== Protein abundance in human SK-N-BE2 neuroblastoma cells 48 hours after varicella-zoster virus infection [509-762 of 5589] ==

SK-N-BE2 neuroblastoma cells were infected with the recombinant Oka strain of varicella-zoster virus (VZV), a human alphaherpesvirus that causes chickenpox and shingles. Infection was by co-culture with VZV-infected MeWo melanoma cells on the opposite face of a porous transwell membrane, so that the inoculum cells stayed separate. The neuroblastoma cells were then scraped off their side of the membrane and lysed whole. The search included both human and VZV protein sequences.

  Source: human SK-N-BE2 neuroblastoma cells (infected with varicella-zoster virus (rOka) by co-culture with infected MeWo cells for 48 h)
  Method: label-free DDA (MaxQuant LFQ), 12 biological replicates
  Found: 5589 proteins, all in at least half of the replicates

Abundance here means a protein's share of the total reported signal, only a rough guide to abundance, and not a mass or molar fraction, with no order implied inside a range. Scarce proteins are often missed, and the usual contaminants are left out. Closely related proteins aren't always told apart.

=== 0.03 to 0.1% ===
  ACIN1 [S4R3H4]
  ACOT7 [O00154]
  ACSL3 [O95573]
  ADNP [Q9H2P0]
  ALDH7A1 [P49419]
  ANXA5 [P08758]
  ARCN1 [P48444]
  ATP5F1C [P36542]
  ATP5PO [P48047]
  Mitochondrial dicarboxylate carrier (B4DLN1)
  BCLAF1 [Q9NYF8]
  BRIX1 [Q8TDN6]
  BUB3 [O43684]
  CALU [O43852]
  CAPRIN1 [Q14444]
  CAPZB [P47756]
  CCDC47 [Q96A33]
  CDK1 [P06493]
  CEBPZ [Q03701]
  CENPF [P49454]
  CEP170 [Q5SW79]
  CKAP4 [Q07065]
  CKMT1A [P12532]
  CNN3 [Q15417]
  COPB2 [P35606]
  COPG1 [Q9Y678]
  CORO1C [Q9ULV4]
  COX5A [P20674]
  CPNE3 [O75131]
  CTPS1 [P17812]
  CYB5R3 [P00387]
  CYCS [P99999]
  CYGB [Q8WWM9]
  DAZAP1 [Q96EP5]
  DCTN1 [Q14203]
  DDX18 [Q9NVP1]
  DDX42 [Q86XP3]
  DDX46 [Q7L014]
  DECR1 [Q16698]
  DEK [P35659]
  DLAT [P10515]
  DLD [P09622]
  DNAJA2 [O60884]
  DNAJC7 [Q99615]
  DNM1L [O00429]
  DNM2 [P50570]
  DST [Q03001]
  DUT [Q4JQW7] from Varicella-zoster virus
  EIF3F [O00303]
  EIF3I [Q13347]
  EIF3M [Q7L2H7]
  EIF4B [P23588]
  EIF4G2 [P78344]
  EIF4H [Q15056]
  EIF5B [O60841]
  ENAH [A0A0U1RRM6]
  ENO2 [P09104]
  ERH [P84090]
  EZR [P15311]
  FEN1 [P39748]
  FERMT2 [Q96AC1]
  FKBP10 [Q96AY3]
  FKBP3 [Q00688]
  FMC1/LUC7L2 [Q96HJ9]
  FXR1 [P51114]
  GART [P22102]
  GDI1 [P31150]
  GEMIN5 [Q8TEQ6]
  GET3 [O43681]
  GLRX3 [O76003]
  GLS [O94925]
  GLUD1/GLUD2 [P00367]
  GMPS [P49915]
  GNAS [P63092]
  GNL3 [Q9BVP2]
  GSPT1 [P15170]
  GSR [P00390]
  HDLBP [Q00341]
  HMGCS1 [Q01581]
  HUWE1 [Q7Z6Z7]
  IARS2 [Q9NSE4]
  IPO9 [Q96P70]
  IQGAP1 [P46940]
  JPT1 [Q9UK76]
  KARS1 [Q15046]
  KIF5C [O60282]
  KLC1 [Q07866]
  LAP3 [P28838]
  MAPRE1 [Q15691]
  MAT2A [P31153]
  MDC1 [Q14676]
  MDN1 [Q9NU22]
  MSH2 [P43246]
  MSH6 [P52701]
  MTREX [P42285]
  MYCN [P04198]
  MYEF2 [Q9P2K5]
  NAA15 [Q9BXJ9]
  NACA [E9PAV3]
  NAP1L4 [Q99733]
  NAT10 [Q9H0A0]
  NDUFS1 [P28331]
  NEFL [P07196]
  NME1 [P15531]
  NNT [Q13423]
  NOP2 [P46087]
  NPEPPS [P55786]
  NSF [P46459]
  NUP155 [O75694]
  NUP205 [Q92621]
  NUP93 [Q8N1F7]
  OAT [P04181]
  ORF16 [Q4JQV9] from Varicella-zoster virus
  ORF23 [Q4JQV2] from Varicella-zoster virus
  ORF46 [Q4JQS9] from Varicella-zoster virus
  PABPC4 [Q13310]
  PAK2 [Q13177]
  PCMT1 [P22061]
  PDS5A [Q29RF7]
  PGRMC1 [O00264]
  PNN [Q9H307]
  POP1 [Q99575]
  PPM1G [O15355]
  PRDX5 [P30044]
  PRRC2C [Q9Y520]
  PSAT1 [Q9Y617]
  PSMA1 [P25786]
  PSMA4 [P25789]
  PSMA6 [P60900]
  PSMB1 [P20618]
  PSMB5 [P28074]
  PSMC1 [P62191]
  PSMC3 [P17980]
  PSMC5 [P62195]
  PSMC6 [P62333]
  PSMD13 [Q9UNM6]
  PSMD6 [Q15008]
  PSME3 [P61289]
  PYGB [P11216]
  RAB11B [Q15907]
  RAB2A [P61019]
  RAC1/RAC2 [P63000]
  RAD23B [P54727]
  RBM25 [P49756]
  RBM39 [Q14498]
  RCC1 [P18754]
  RPA1 [P27694]
  RPL28 [P46779]
  RPL34 [P49207]
  RPL35A [P18077]
  RPL36 [Q9Y3U8]
  RPLP1 [P05386]
  RPS23 [P62266]
  RPS24 [P62847]
  RPS26/RPS26P11 [P62854]
  RPS27 [P42677]
  RRP12 [Q5JTH9]
  RRP1B [Q14684]
  RTN4 [Q9NQC3]
  RUVBL1 [Q9Y265]
  RUVBL2 [Q9Y230]
  SEPTIN2 [Q15019]
  SEPTIN7 [Q16181]
  SERPINH1 [P50454]
  SF1 [Q15637]
  SF3A3 [Q12874]
  SLC25A13 [Q9UJS0]
  SLC25A5 [P05141]
  SLIRP [Q9GZT3]
  SMARCC2 [Q8TAQ2]
  SMC2 [O95347]
  SNRPA1 [P09661]
  SNRPB/SNRPN [P14678]
  SNRPD1 [P62314]
  SNRPD2 [P62316]
  SNRPD3 [P62318]
  SNU13 [P55769]
  SRP14 [P37108]
  SRSF2 [Q01130]
  SSBP1 [Q04837]
  TALDO1 [P37837]
  TARDBP [Q13148]
  TBCA [O75347]
  TCERG1 [O14776]
  TRA2B [P62995]
  TTLL12 [Q14166]
  TXNDC5 [Q8NBS9]
  U2AF1 [Q01081]
  U2AF2 [P26368]
  UBAP2L [Q14157]
  UBE2I [P63279]
  UBE2N [P61088]
  UBR4 [Q5T4S7]
  UQCRC1 [P31930]
  UQCRC2 [P22695]
  USP7 [Q93009]
  VPS35 [Q96QK1]
  WDR43 [Q15061]
  YWHAB [P31946]
  YWHAH [Q04917]

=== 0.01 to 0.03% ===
  ABCF1 [Q8NE71]
  ACTR1A [P61163]
  AIFM1 [O95831]
  AK2 [P54819]
  AP2A2 [O94973]
  API5 [Q9BZZ5]
  ATAD3A/ATAD3B [Q9NVI7]
  BTF3 [P20290]
  CAPZA1 [P52907]
  CBS [P35520]
  CBX5 [P45973]
  CIRBP [Q14011]
  CLIC4 [Q9Y696]
  COX5B [P10606]
  DCTN2 [Q13561]
  DDOST [P39656]
  DDX39A [O00148]
  EIF2A [Q9BY44]
  EIF2S2 [P20042]
  EIF3D [O15371]
  EIF3G [O75821]
  FDPS [P14324]
  HCFC1 [P51610]
  HMGA1 [P17096]
  HSD17B4 [P51659]
  LARP1 [Q6PKG0]
  LRRC47 [Q8N1G4]
  LYN [P07948]
  MAP4 [P27816]
  MTDH [Q86UE4]
  NCAPD2 [Q15021]
  NSUN2 [Q08J23]
  NUTF2 [P61970]
  OTUB1 [Q96FW1]
  PAFAH1B1 [P43034]
  PFKP [Q01813]
  PHIP [Q8WWQ0]
  PSAP [P07602]
  PSMA3 [P25788]
  PSMD12 [O00232]
  PUS7 [Q96PZ0]
  RBBP7 [Q16576]
  RO60 [P10155]
  RPL29 [P47914]
  RPS21 [P63220]
  RPS28 [P62857]
  SART3 [Q15020]
  SEPTIN11 [Q9NVA2]
  SNRPA [P09012]
  SRP72 [O76094]
  UBE2V1 [Q13404]
  UBTF [P17480]
  UHRF1 [Q96T88]
  WDR36 [Q8NI36]